**GLIPR2 Golgi-associated plant pathogenesis-related protein 1 in Homo sapiens (entries 1 to 262 of 786)**

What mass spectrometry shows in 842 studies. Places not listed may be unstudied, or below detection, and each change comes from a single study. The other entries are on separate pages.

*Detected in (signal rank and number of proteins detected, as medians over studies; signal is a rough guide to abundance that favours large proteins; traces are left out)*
- mature monocyte-derived dendritic cells (Homo sapiens with human herpesvirus 1): #140 of 3800 (1 study)
- monocyte-derived mature dendritic cells (Homo sapiens with Human alphaherpesvirus 1): #170 of 3900 (1 study)
- mature monocyte-derived dendritic cells: #170 of 3800 (1 study)
- monocyte-derived mature dendritic cells (Homo sapiens with Human alphaherpesvirus 2): #180 of 3900 (1 study)
- monocyte-derived mature dendritic cells: #190 of 3900 (1 study)
- mature monocyte-derived dendritic cells (Homo sapiens with human herpesvirus 2): #210 of 3800 (1 study)
- temporal artery: #320 of 4200 (1 study)
- blood neutrophils: #300 of 3500 (10 studies, middle half 200 to 380)
- neutrophils: #310 of 3100 (4 studies, 260 to 460)
- occipital artery: #370 of 4200 (1 study)
- substantia nigra: #400 of 4800 (3 studies, 280 to 430)
- nasal epithelium ALI culture: #400 of 4300 (1 study)
- lung microvascular endothelial cells: #430 of 4600 (1 study)
- seminal plasma: #180 of 780 (1 study)
- blood: #320 of 2200 (2 studies, 210 to 430)
- semen: #240 of 1300 (2 studies, 180 to 300)
- nasal epithelium ALI culture (Homo sapiens with Severe acute respiratory syndrome coronavirus 2): #450 of 4300 (1 study)
- intermediate monocytes: #460 of 4100 (1 study)
- white matter: #410 of 3100 (4 studies, 210 to 940)
- spleen: #440 of 3200 (1 study)
- duodenum: #270 of 1200 (1 study)
- low-density neutrophils: #460 of 3200 (1 study)
- monocytes: #440 of 2900 (4 studies, 140 to 780)
- iPSC-derived astrocytes (Homo sapiens with JC polyomavirus): #730 of 7600 (1 study)
- breast milk: #190 of 460 (1 study)
- macrophages: #530 of 3600 (2 studies, 430 to 640)
- gingival crevicular fluid (Homo sapiens with microbial community): #440 of 2500 (1 study)
- 1411H cells: #440 of 2100 (1 study)
- red blood cells: #250 of 650 (6 studies, 37 to 410)
- aortic valve: #630 of 3800 (1 study)
- CD8+ T cell clones: #550 of 2800 (1 study)
- astrocytes (Homo sapiens with Human immunodeficiency virus 1 with Severe acute respiratory syndrome coronavirus 2): #770 of 5600 (1 study)
- colon submucosa/wall: #580 of 3000 (1 study)
- thoracic aorta: #890 of 6800 (1 study)
- D283 Med cells: #1100 of 9600 (1 study)
- lung alveoli: #460 of 1700 (1 study)
- leukemic stem/progenitor cells: #990 of 7800 (1 study)
- bronchoalveolar lavage fluid: #500 of 1900 (4 studies, 43 to 610)
- RH36 cells: #740 of 4300 (1 study)
- subcutaneous adipose tissue: #630 of 3100 (4 studies, 370 to 830)
- astrocytes (Homo sapiens with Severe acute respiratory syndrome coronavirus 2): #860 of 5600 (1 study)
- skin mast cells: #630 of 2900 (1 study)
- SK-OV-3 cells: #830 of 4900 (2 studies, 600 to 1000)
- reticulocytes: #410 of 1200 (1 study)
- peripheral blood mononuclear cells: #940 of 6100 (4 studies, 290 to 1500)
- ReN-derived astrocytes: #580 of 2300 (1 study)
- CD8+ T cells: #550 of 2100 (3 studies, 500 to 1200)
- exocrine pancreas parenchyma: #600 of 2500 (1 study)
- skin-derived mast cells: #780 of 4100 (1 study)
- cultured adipocytes: #950 of 6000 (1 study)
- brainstem: #780 of 4000 (1 study)
- high-grade glioma: #720 of 3500 (2 studies, 580 to 860)
- monocyte-derived macrophages: #770 of 3900 (10 studies, middle half 540 to 840)
- urinary bladder: #840 of 4600 (1 study)
- pancreatic stroma: #560 of 2000 (1 study)
- LGG275 astrocytoma cells: #930 of 5300 (1 study)
- carotid artery: #600 of 2200 (1 study)
- femoral artery: #780 of 3600 (1 study)
- iPSC-derived astrocytes: #1100 of 6800 (4 studies, 410 to 2500)
- myotubes: #660 of 2500 (3 studies, 530 to 950)
- IMR-90 cells: #1100 of 7500 (1 study)
- circulating osteoprogenitor cells: #700 of 2900 (1 study)
- drain fluid: #510 of 1500 (1 study)
- monocytes (Homo sapiens with Zika virus): #720 of 2800 (1 study)
- CD4+ T cells: #1200 of 7700 (3 studies, 1000 to 3100)
- tonsil: #960 of 5000 (1 study)
- microglia: #1200 of 7200 (1 study)
- bile duct: #920 of 4600 (1 study)
- monocyte-derived dendritic cells: #640 of 2100 (1 study)
- mature scar: #520 of 1400 (1 study)
- synovial fluid: #310 of 490 (1 study)
- RCC4 cells: #1100 of 6300 (1 study)
- adipocytes: #860 of 3700 (2 studies, 570 to 1100)
- peripheral blood AML blasts: #1100 of 5500 (1 study)
- sputum: #600 of 1800 (2 studies, 380 to 820)
- small airway: #730 of 2600 (1 study)
- fibroblastic foci: #640 of 2000 (2 studies, 510 to 780)
- adipose tissue mast cells: #790 of 3000 (1 study)
- intestine: #700 of 2400 (2 studies, 280 to 1100)
- colon goblet cells: #1200 of 6800 (1 study)
- air-liquid interface bronchial epithelial cultures (Homo sapiens with Rhinovirus C): #640 of 1900 (1 study)
- entorhinal cortex: #1000 of 4800 (1 study)
- epithelium overlying fibroblastic foci: #740 of 2500 (1 study)
- melanoma tumor: #770 of 2700 (1 study)
- liver metastasis: #1200 of 7000 (1 study)
- astrocytes: #940 of 4000 (3 studies, 880 to 1200)
- skin fibroblasts: #960 of 4100 (8 studies, middle half 820 to 1100)
- glioblastoma cells: #1000 of 4800 (6 studies, 230 to 3300)
- HMEC-1 cells: #880 of 3300 (1 study)
- blood plasma: #420 of 750 (8 studies, middle half 350 to 470)
- HSMM-C3 cells: #980 of 4100 (1 study)
- ascending colon: #740 of 2300 (1 study)
- mobilized peripheral blood CD34+ cells: #1400 of 8300 (1 study)
- alveoli: #590 of 1400 (1 study)
- oral squamous cell carcinoma: #1100 of 4600 (1 study)
- brain parenchyma: #380 of 570 (1 study)
- brown adipocytes: #900 of 3100 (1 study)
- CD4+CCR6+ T cells: #1100 of 5000 (1 study)
- adrenal gland: #1300 of 6300 (3 studies, 1100 to 1500)
- dermal fibroblasts: #1200 of 5300 (10 studies, middle half 970 to 1600)
- appendix: #740 of 2000 (1 study)
- THP-1 cells (Homo sapiens with Mycobacterium marinum): #920 of 3100 (1 study)
- pancreatic tumor: #1500 of 7600 (3 studies, 1200 to 2400)
- premotor cortex: #1000 of 3700 (1 study)
- lymph node perfusate: #660 of 1500 (1 study)
- bronchoalveolar lavage fluid (Homo sapiens with Severe acute respiratory syndrome coronavirus 2): #460 of 720 (1 study)
- muscle-tendon tissue: #940 of 3000 (1 study)
- mesenchymal stem cells: #1400 of 6300 (3 studies, 1200 to 4100)
- memory T cells: #1300 of 5500 (1 study)
- wound fluid: #480 of 750 (1 study)
- B cells: #950 of 2900 (3 studies, 190 to 3600)
- THP-1 macrophages (Homo sapiens with Vaccinia virus): #1500 of 7200 (1 study)
- peripheral blood leukemia cells: #1300 of 5600 (3 studies, 1100 to 2400)
- honeycomb cyst airway: #1100 of 3500 (1 study)
- pericytes (Homo sapiens with Severe acute respiratory syndrome coronavirus 2): #1400 of 6500 (1 study)
- neuroepithelial stem cells: #1000 of 3200 (1 study)
- thyroid: #780 of 1900 (1 study)
- ileum: #1100 of 3500 (1 study)
- pericytes (Homo sapiens with Human immunodeficiency virus 1 with Severe acute respiratory syndrome coronavirus 2): #1500 of 6500 (1 study)
- surgical drain fluid: #760 of 1700 (1 study)
- skeletal muscle organoids: #560 of 920 (1 study)
- brain: #1100 of 3800 (5 studies, 15 to 2300)
- colon: #1200 of 4300 (8 studies, middle half 920 to 1600)
- T cells: #1100 of 3700 (7 studies, 380 to 1900)
- right atrial appendage: #1200 of 3900 (1 study)
- KURAMOCHI cells: #1300 of 5100 (1 study)
- thyroid gland: #1200 of 4000 (3 studies, 980 to 1500)
- regulatory T cells: #1100 of 3100 (1 study)
- iPSC-derived cardiomyocytes: #1500 of 6100 (6 studies, 370 to 2500)
- valve interstitial cells: #1700 of 7600 (1 study)
- prostate: #980 of 2500 (4 studies, 390 to 1700)
- left atrial appendage: #910 of 2200 (1 study)
- sensorimotor cortex: #1100 of 3200 (1 study)
- proximal tubular epithelial cells: #1600 of 6400 (1 study)
- bone marrow: #1200 of 3800 (2 studies, 1100 to 1400)
- bone marrow reticulocytes: #840 of 1700 (1 study)
- esophagus: #1500 of 5800 (3 studies, 1500 to 3400)
- sonicate fluid: #870 of 1900 (2 studies, 670 to 1100)
- bone marrow mesenchymal stromal cells: #1400 of 4800 (2 studies, 900 to 1900)
- pericytes: #1700 of 6500 (1 study)
- hippocampus: #1300 of 4100 (4 studies, 880 to 1600)
- iPSC-derived skeletal muscle cells: #700 of 1200 (1 study)
- glioblastoma tumor: #1200 of 3100 (1 study)
- infected red blood cells (Plasmodium falciparum with Homo sapiens): #910 of 1900 (1 study)
- cardiac fibroblasts: #1200 of 3200 (2 studies, 1100 to 1300)
- HFE145 cells: #1000 of 2400 (1 study)
- soleus muscle: #1400 of 4700 (2 studies, 690 to 2200)
- 3D bone model: #1200 of 3300 (1 study)
- OV231 cells: #1800 of 7200 (1 study)
- telencephalic organoids: #1600 of 5900 (1 study)
- proximal colon: #840 of 1600 (1 study)
- platelets: #1300 of 3500 (3 studies, 1100 to 1400)
- sperm: #1500 of 5000 (5 studies, 660 to 3800)
- carotid atherosclerotic plaque: #1200 of 3000 (2 studies, 1000 to 1300)
- lung tumor: #1500 of 4700 (5 studies, 560 to 2300)
- retinal pigment epithelium: #1800 of 7100 (1 study)
- perirhinal cortex: #1500 of 4900 (1 study)
- patient-derived glioblastoma cells: #1400 of 4100 (1 study)
- colon mucosa: #1300 of 3700 (4 studies, 1000 to 1600)
- internal thoracic artery endothelial cells: #1200 of 3000 (1 study)
- distal colon: #880 of 1600 (1 study)
- medulloblastoma tumor: #2000 of 8300 (1 study)
- CD34+ hematopoietic stem/progenitor cells: #1900 of 7000 (1 study)
- glioblastoma stem cells: #1200 of 2900 (2 studies, 990 to 1400)
- THP-1 cells: #1600 of 5200 (12 studies, middle half 1400 to 2800)
- AML blasts: #1700 of 5800 (2 studies, 1300 to 2100)
- fibroblasts: #1700 of 5700 (6 studies, 750 to 5000)
- lung: #1300 of 3400 (9 studies, middle half 980 to 1400)
- middle temporal gyrus: #1300 of 3200 (1 study)
- podocytes: #1200 of 2700 (2 studies, 990 to 1300)
- dermal lymphatic endothelial cells: #1500 of 4600 (1 study)
- prefrontal cortex: #2100 of 8500 (1 study)
- RPTEC/TERT1 cells: #1400 of 4000 (1 study)
- amniotic fluid cells: #950 of 1800 (3 studies, 840 to 1100)
- ARPE-19 cells: #1800 of 6600 (2 studies, 1600 to 2100)
- motor cortex: #1300 of 3000 (1 study)
- breast: #1500 of 4200 (4 studies, 970 to 1900)
- melanoma: #1800 of 6100 (2 studies, 1100 to 2500)
- vertebra: #1700 of 5700 (1 study)
- iris: #1200 of 2800 (1 study)
- breast tumor: #1500 of 4100 (5 studies, 970 to 2700)
- AML cells: #1800 of 6300 (2 studies, 900 to 2800)
- U251 cells: #1700 of 5400 (3 studies, 1400 to 2700)
- lymph node: #1000 of 2000 (1 study)
- myoblasts: #1200 of 2700 (2 studies, 920 to 1500)
- peripheral blood leukocytes: #1500 of 4100 (1 study)
- teratoma: #1400 of 3400 (1 study)
- Burkitt lymphoma tumor: #1700 of 4900 (1 study)
- hepatic progenitor cells: #1400 of 3400 (1 study)
- conventional CD4+ T cells: #1300 of 3000 (1 study)
- temporal cortex: #1700 of 4800 (2 studies, 1400 to 2000)
- mitral valve: #1300 of 3000 (1 study)
- coronary artery endothelial cells: #1700 of 4700 (3 studies, 1000 to 2800)
- RD cells: #2100 of 7700 (2 studies, 1900 to 2400)
- CA1 region of hippocampus: #1800 of 5300 (1 study)
- LOUCY cells: #1500 of 3600 (1 study)
- CD3+ T cells: #1400 of 3100 (1 study)
- adrenal medulla: #1200 of 2400 (1 study)
- terminal ileum: #950 of 1500 (1 study)
- THP-1 macrophages: #1700 of 4900 (7 studies, 700 to 2000)
- medulloblastoma: #2200 of 7700 (2 studies, 2000 to 2300)
- CD8+ CAR-T cells: #2000 of 6400 (1 study)
- choroid plexus organoids: #2000 of 6300 (1 study)
- HMC3 cells: #2200 of 8100 (2 studies, 1700 to 2800)
- visceral adipose tissue: #1200 of 2300 (1 study)
- skin: #1500 of 3700 (7 studies, 1200 to 2500)
- ERα-CALUX cells: #1700 of 4700 (1 study)
- lentoid bodies: #2400 of 8700 (1 study)
- cerebral cortex: #1900 of 5500 (5 studies, 790 to 3000)
- induced neurons: #1900 of 5900 (5 studies, 1800 to 2400)
- left atrium: #1900 of 5300 (1 study)
- MUTZ-3 cells: #1700 of 4200 (1 study)
- olfactory bulb: #1500 of 3300 (1 study)
- skeletal muscle myotubes: #1500 of 3400 (2 studies)
- myospheres: #1300 of 2500 (1 study)
- cortical organoids: #1800 of 4900 (3 studies, 800 to 3900)
- HFF-1 cells: #1900 of 5400 (3 studies, 1800 to 2300)
- seminal vesicle: #1100 of 1800 (1 study)
- intrahepatic cholangiocarcinoma cell lines: #1300 of 2700 (1 study)
- cerebellum: #1600 of 3500 (4 studies, 1200 to 2200)
- iPSC-derived macrophages: #1800 of 4500 (4 studies, 560 to 3700)
- hCMEC/D3 cells: #1900 of 5500 (2 studies, 1200 to 2600)
- cardiac organoids: #1900 of 5200 (2 studies)
- anus: #1300 of 2600 (1 study)
- adipose-derived stem cells: #1500 of 3100 (1 study)
- frontal cortex: #1600 of 3700 (4 studies, 910 to 2400)
- myoblasts (Homo sapiens with Zika virus): #1500 of 3300 (1 study)
- NCI-H1650 cells: #1500 of 3300 (1 study)
- synovial fibroblasts: #2000 of 6000 (1 study)
- skeletal muscle: #1700 of 3900 (2 studies, 1600 to 1700)
- rectal cancer: #1700 of 4000 (1 study)
- pancreatic tumor stroma: #1200 of 1900 (1 study)
- KGN cells: #1700 of 4100 (3 studies, 590 to 1900)
- foreskin fibroblasts: #1900 of 5100 (2 studies, 1200 to 2700)
- SK-N-BE(2) cells: #2200 of 6800 (2 studies, 1500 to 2900)
- iPSC-derived microglia: #1900 of 4800 (4 studies, 1100 to 2600)
- right atrium: #2000 of 5200 (2 studies, 1700 to 2200)
- SNU-387 cells: #2200 of 6300 (2 studies, 1100 to 3200)
- neural stem cells: #2500 of 8400 (2 studies, 1600 to 3500)
- cancer-associated fibroblasts: #2300 of 6700 (2 studies, 1900 to 2600)
- DAOY cells: #2100 of 5900 (2 studies, 2000 to 2300)
- differentiated neurons: #1600 of 3200 (1 study)
- iPSC-derived neurons: #2300 of 6900 (5 studies, 480 to 3500)
- diffuse intrinsic pontine glioma cells: #1600 of 3300 (1 study)
- kidney organoids: #1700 of 3800 (2 studies, 1600 to 1900)
- iPSC-derived neural cells: #2600 of 8300 (1 study)
- Tig120 fibroblasts: #1700 of 3500 (1 study)
- SK-N-BE(2)-C cells: #2000 of 4700 (1 study)
- Jurkat cells: #2300 of 6300 (16 studies, middle half 1300 to 2500)
- kidney: #1700 of 3700 (4 studies, 950 to 2500)
- infrarenal aorta: #1400 of 2300 (1 study)
- cytotrophoblast progenitor cells: #1600 of 2900 (1 study)
- liver spheroids: #2200 of 5900 (1 study)
- uterine fluid: #1400 of 2400 (1 study)
- HSB-2 cells: #1700 of 3300 (1 study)
- kidney tubules: #2100 of 5000 (1 study)
- colorectal tumor: #2100 of 5100 (4 studies, 1800 to 3300)
- olfactory mucosa: #1700 of 3300 (1 study)
- CD4+ CAR-T cells: #2100 of 5100 (1 study)
- DKFZ-BT66 cells: #2200 of 5700 (1 study)
- blood platelets: #1700 of 3200 (3 studies, 920 to 2400)
- naive B cells: #1700 of 3300 (2 studies, 870 to 2500)